## Lipidome of human visceral white adipose tissue in severe obesity versus leanness

Abdominal visceral white adipose tissue from lean (BMI below 25) and severely obese (BMI above 40) adults was pooled by group and analysed by C18 reversed-phase LC-MS lipidomics with semi-absolute quantification. Triacylglycerols, which make up most of adipose tissue lipid, were depleted before analysis so that lower-abundance membrane and signalling lipids could be measured.

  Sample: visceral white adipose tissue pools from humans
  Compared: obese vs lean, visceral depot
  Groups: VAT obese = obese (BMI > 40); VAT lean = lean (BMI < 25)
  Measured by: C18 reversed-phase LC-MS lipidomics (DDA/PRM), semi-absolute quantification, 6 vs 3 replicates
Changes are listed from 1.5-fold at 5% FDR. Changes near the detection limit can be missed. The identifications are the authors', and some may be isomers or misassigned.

Of 474 compounds compared, 16 were higher and 10 lower in “VAT obese” than in “VAT lean”.

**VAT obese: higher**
  PG 18:2_18:2  5.9x, 6/6 agree
  Cer 18:2;O2/15:0  4.9x, 6/6 agree
  Cer 18:2;O2/24:2  4.5x, 6/6 agree
  Cer 40:3;O2  4.3x, 6/6 agree
  Cer 18:2;O2/23:1  3.3x, 6/6 agree
  Cer 18:2;O2/16:0  3.2x, 6/6 agree
  Cer 42:3;O2  3x, 6/6 agree
  Cer 18:2;O2/18:0  3x, 6/6 agree
  Cer 18:2;O2/14:0  2.9x, 6/6 agree
  Cer 18:2;O2/25:1  2.8x, 6/6 agree
  Cer 18:2;O2/22:0  2.7x, 6/6 agree
  Cer 16:1;O2/24:1  2.6x, 6/6 agree
  Cer 18:2;O2/23:0  2.6x, 6/6 agree
  Cer 18:2;O2/20:0  2.4x, 6/6 agree
  Cer 18:2;O2/24:0  2x, 6/6 agree
  Cer 32:1;O2  1.8x, 6/6 agree

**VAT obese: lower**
  SM 41:0;O2  5.8x, 6/6 agree
  DG 18:1_22:1  3.3x, 6/6 agree
  PE P-22:1_18:1  2.9x, 6/6 agree
  PG 16:1_18:1  2.6x, 6/6 agree
  SM 40:0;O2  2.5x, 6/6 agree
  SM 38:0;O2  2.4x, 6/6 agree
  Hex2Cer 18:2;O2/24:0  2.3x, 6/6 agree
  PE P-18:0_20:1  2.1x, 6/6 agree
  PC 18:0_20:1  2x, 6/6 agree
  PE P-20:0_22:5  1.9x, 6/6 agree

The higher species are dominated by ceramides with a doubly unsaturated sphingoid base (Cer 18:2;O2) and a range of N-acyl chains from 14:0 to 25:1. Among the lower species are saturated sphingomyelins (SM 38:0, 40:0 and 41:0;O2), one diacylglycerol and a few plasmalogen phosphatidylethanolamines. The replicates are repeat measurements of pooled tissue, not separate individuals, and the lean pool comes from only a few donors.